## Heat shock protein SSA1 (SSA1) in Saccharomyces cerevisiae [P10591]

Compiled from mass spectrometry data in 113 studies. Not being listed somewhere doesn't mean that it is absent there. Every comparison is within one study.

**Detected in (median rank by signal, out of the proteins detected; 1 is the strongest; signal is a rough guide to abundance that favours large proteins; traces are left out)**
- colonies — #2 of 2500 (1 study)
- meiotic cells — #10 of 2600 (1 study)
- cultured cells — #66 of 2500 (91 studies, middle half 12 to 160)
- yeast bread (Triticum aestivum with Saccharomyces cerevisiae) — #72 of 1400 (1 study)

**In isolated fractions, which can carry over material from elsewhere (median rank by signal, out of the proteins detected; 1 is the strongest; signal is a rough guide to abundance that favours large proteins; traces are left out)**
- cultured cells, vacuoles — #14 of 1600 (4 studies, 7 to 140)
- cultured cells, mitochondria — #110 of 2800 (4 studies, 100 to 180)
- cultured cells, cytosol — #160 of 2600 (1 study)
- cultured cells, size-exclusion fraction 5 (high molecular weight) — #79 of 610 (1 study)
- cultured cells, insoluble fraction — #180 of 3000 (2 studies, 170 to 180)
- cultured cells, soluble fraction — #150 of 2200 (4 studies, 120 to 270)
- cultured cells, 1,000 g pellet — #210 of 3900 (1 study)
- cultured cells, size-exclusion fraction 6 (high molecular weight) — #81 of 580 (1 study)
- cultured cells, monosome fraction F1 — #130 of 1000 (1 study)
- cultured cells, 3,000 g pellet — #270 of 3900 (1 study)
- cultured cells, heavy polysome fraction F5 — #120 of 680 (1 study)
- cultured cells, chromatin — #300 of 4300 (2 studies, 16 to 590)
- cultured cells, nucleus — #270 of 3400 (2 studies, 40 to 500)
- cultured cells, 12,000 g pellet — #290 of 3600 (1 study)
- cultured cells, polysome fraction F4 — #140 of 810 (1 study)
- cultured cells, polysome fraction F2 (disomes) — #150 of 920 (1 study)
- cultured cells, polysome fraction F3 — #150 of 840 (1 study)
- cultured cells, 6,000 g pellet — #330 of 4000 (1 study)
- cultured cells, ribosomes — #240 of 1900 (1 study)
- cultured cells, 24,000 g pellet — #330 of 3400 (1 study)
- cultured cells, pellet fraction (high molecular weight complexes) — #200 of 830 (1 study)
- cultured cells, 78,000 g pellet — #390 of 2800 (1 study)
- cultured cells, ER membranes, Rtn1 immunoisolation — #530 of 2300 (1 study)

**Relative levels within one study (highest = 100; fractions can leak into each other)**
- fractions of cultured cells: whole 100, ER membranes, Rtn1 immunoisolation 30, crude membranes 28, carbonate-washed membranes 19
- fractions of cultured cells: 50 kDa filter retentate 100, 100 kDa filter retentate 57, 30 kDa filter retentate 34
- fractions of cultured cells: cytosol 100, 1,000 g pellet 68, 3,000 g pellet 56, 6,000 g pellet 35, down to 78,000 g pellet 17

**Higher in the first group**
- tunicamycin (4 h) vs untreated — wild-type Saccharomyces cerevisiae cells grown in SCD medium — 2.4-fold (n=4)
- rpn4 deletion vs wild type, both untreated — wild-type Saccharomyces cerevisiae cells grown in SCD medium — 4.1-fold (n=4)
- 37 °C for 30 min vs 25 °C — Saccharomyces cerevisiae cultures (total lysate) — 2.3-fold (n=3)
- 42 °C for 30 min vs 25 °C — Saccharomyces cerevisiae cultures (total lysate) — 2.3-fold (n=3)
- 37 °C for 30 min vs 25 °C — soluble fraction of Saccharomyces cerevisiae cultures — 2.5-fold (n=6)
- 42 °C for 30 min vs 25 °C — soluble fraction of Saccharomyces cerevisiae cultures — 2.2-fold (n=6); this study has 2 more such comparisons
- heat stress 37 °C for 30 min vs 25 °C, both with bortezomib — Saccharomyces cerevisiae cells in culture, treated with bortezomib — 2-fold (n=3)
- heat stress 42 °C for 30 min vs 25 °C, both with bortezomib — Saccharomyces cerevisiae cells in culture, treated with bortezomib — 1.8-fold (n=3)
- ups1Δ vs wild type — Saccharomyces cerevisiae cells grown in synthetic complete glucose medium — 1.8-fold (n=4)
- 42 °C for 60 min vs 25 °C, wild type — Saccharomyces cerevisiae cells — 3.1-fold (n=3)
- 37 °C for 60 min vs 25 °C, wild type — Saccharomyces cerevisiae cells — 2.8-fold (n=3)
- 42 °C for 30 min vs 25 °C, control strain — Saccharomyces cerevisiae anchor-away strain cells — 2.5-fold (n=3)
- 42 °C for 30 min vs 25 °C, Hsf1-depleted Msn2/4-deleted cells — Saccharomyces cerevisiae anchor-away strain cells — 1.5-fold (n=3)
- ubc4 deletion vs wild type — exponentially growing Saccharomyces cerevisiae W303 cells in YEPD medium at 25 °C — 1.3-fold (n=3)
- 41°C for 4 h vs 25°C, in wild-type — Saccharomyces cerevisiae BY4741 cells grown in YPD — 2.7-fold (n=3)
- heat stress (39 C) vs unstressed — formaldehyde cross-linked total lysate (low-speed clarified) of Saccharomyces cerevisiae cells expressing Myc-tagged Tpk3 — 3.1-fold (n=3)
- heat stress (39 C) vs unstressed, supernatant fraction — high-speed sedimentation fractions of cross-linked lysate of Saccharomyces cerevisiae cells expressing Myc-tagged Tpk3 — 2.5-fold (n=3)
- desiccated and rehydrated soluble fraction vs total lysate — clarified lysate of Saccharomyces cerevisiae BY4742 cells from log-phase culture — 2.1-fold (n=3)
- 8 mM DTT (2 h) vs untreated — whole-cell homogenate of Saccharomyces cerevisiae (strain SSY122) cells grown in SCD medium — 2.2-fold (n=3)
- 2 ug/ml tunicamycin (3 h) vs untreated — whole-cell homogenate of Saccharomyces cerevisiae (strain SSY122) cells grown in SCD medium — 1.9-fold (n=3)
- ethanol vs glucose as carbon source, wild type — Saccharomyces cerevisiae cells — 3.2-fold (n=4)
- PSD1 overexpression import stress vs no stress — whole-cell lysates of W303 yeast expressing V5-Pdr3 — 1.5-fold (n=3)
- prior heat shock vs no heat shock, 1 h glucose starvation — haploid Saccharomyces cerevisiae cells grown in SCD medium — 3.2-fold (n=4)
- prior heat shock vs no heat shock, 20 h glucose starvation — haploid Saccharomyces cerevisiae cells grown in SCD medium — 2.9-fold (n=4)
- prior heat shock vs no heat shock, 1 h glucose starvation with antimycin A — haploid Saccharomyces cerevisiae cells grown in SCD medium — 1.9-fold (n=4)
- prior heat shock vs no heat shock, 20 h glucose starvation with antimycin A — haploid Saccharomyces cerevisiae cells grown in SCD medium — 2.1-fold (n=4)

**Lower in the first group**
- tryptophan-lacking vs tryptophan-containing medium, both in hydroxyurea — ymr1∆ inp53∆ mutant Saccharomyces cerevisiae cells — 1.7-fold (n=3)
- Hsf1 depletion with Msn2/Msn4 deletion vs wild type, at 37 °C for 60 min — Saccharomyces cerevisiae cells — 2.9-fold (n=3)
- Hsf1 depletion with Msn2/Msn4 deletion vs wild type, at 42 °C for 60 min — Saccharomyces cerevisiae cells — 2.8-fold (n=3)
- Hsf1 depletion with Msn2/Msn4 deletion vs control strain, at 37 °C for 30 min — Saccharomyces cerevisiae anchor-away strain cells — 3-fold (n=3)
- Hsf1 depletion with Msn2/Msn4 deletion vs control strain, at 42 °C for 30 min — Saccharomyces cerevisiae anchor-away strain cells — 2.5-fold (n=3)
- 0.45 mM H2O2 (15 min) vs untreated, monosome fraction — sucrose gradient fractions of formaldehyde-crosslinked cytoplasmic extracts from Saccharomyces cerevisiae BY4741 cells — 1.7-fold (n=4)
- 2 h recovery vs YPE growth, wild type — Saccharomyces cerevisiae cells — 2.2-fold (n=3)

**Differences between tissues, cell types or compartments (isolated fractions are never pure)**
- pellet vs supernatant fraction, unstressed — high-speed sedimentation fractions of cross-linked lysate of Saccharomyces cerevisiae cells expressing Myc-tagged Tpk3 — 2.7-fold lower (n=3)
- Elo3-isolated ER membranes vs whole cell lysate — Saccharomyces cerevisiae cells expressing Elo3 bait grown in SCD complete medium — 2-fold lower (n=3)
- Rtn1-isolated ER membranes vs whole cell lysate — Saccharomyces cerevisiae cells expressing Rtn1 bait grown in SCD complete medium — 1.6-fold lower (n=3)

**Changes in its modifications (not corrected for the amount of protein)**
- S151 phosphorylation (P10591): starvation vs exponential growth — Saccharomyces cerevisiae BY4741 cells — 1.7-fold higher (n=2)
- S326 phosphorylation (P10591): 8 days of starvation vs exponential growth, both untreated — Saccharomyces cerevisiae cells grown in SD medium — quantified only in day 8 untreated (n=3)
- S495 phosphorylation (P10591): 8 days of starvation vs exponential growth, both untreated — Saccharomyces cerevisiae cells grown in SD medium — quantified only in day 8 untreated (n=3)
- S495 phosphorylation (P10591): starvation vs exponential growth — Saccharomyces cerevisiae BY4741 cells — 19-fold higher (n=2)
- S508 phosphorylation (P10591): 8 days of starvation vs exponential growth, both untreated — Saccharomyces cerevisiae cells grown in SD medium — 9.3-fold higher (n=3)
- S508 phosphorylation (P10591): starvation vs exponential growth — Saccharomyces cerevisiae BY4741 cells — 2.8-fold higher (n=2)
- S545 phosphorylation (P10591): 8 days of starvation vs exponential growth, both untreated — Saccharomyces cerevisiae cells grown in SD medium — 1.9-fold higher (n=3)
- S551 phosphorylation (P10591): 8 days of starvation vs exponential growth, both untreated — Saccharomyces cerevisiae cells grown in SD medium — quantified only in day 8 untreated (n=3)
- S551 phosphorylation (P10591): heat shock vs exponential growth, both untreated — Saccharomyces cerevisiae cells grown in SD medium — quantified only in heat shock untreated (n=3)
- S551 phosphorylation (P10591): starvation vs exponential growth — Saccharomyces cerevisiae BY4741 cells — 2.5-fold higher (n=2)
- S603 phosphorylation (P10591): nitrogen starvation vs exponential growth, wild type — Saccharomyces cerevisiae wild-type cells grown in synthetic dextrose complete medium — 1.5-fold higher (n=6)
- T492 phosphorylation (P10591): 8 days of starvation vs exponential growth, both untreated — Saccharomyces cerevisiae cells grown in SD medium — quantified only in day 8 untreated (n=3)
- T492 phosphorylation (P10591): starvation vs exponential growth — Saccharomyces cerevisiae BY4741 cells — 4.1-fold higher (n=2)